SEC31 homolog A, COPII coat complex component (SEC31A) in Oryctolagus cuniculus [A0A5F9DHY5]

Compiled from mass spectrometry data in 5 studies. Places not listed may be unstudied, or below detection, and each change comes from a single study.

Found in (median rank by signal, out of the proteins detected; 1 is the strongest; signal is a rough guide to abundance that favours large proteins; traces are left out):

  heart left ventricle — #450 of 4300 (1 study)
  liver (Oryctolagus cuniculus with Rabbit haemorrhagic disease virus) — #370 of 1200 (1 study)
  liver — #350 of 800 (2 studies, 340 to 350)

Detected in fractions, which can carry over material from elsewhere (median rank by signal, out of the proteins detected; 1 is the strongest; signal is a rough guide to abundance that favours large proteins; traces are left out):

  brain, extracellular vesicles — #460 of 1600 (1 study)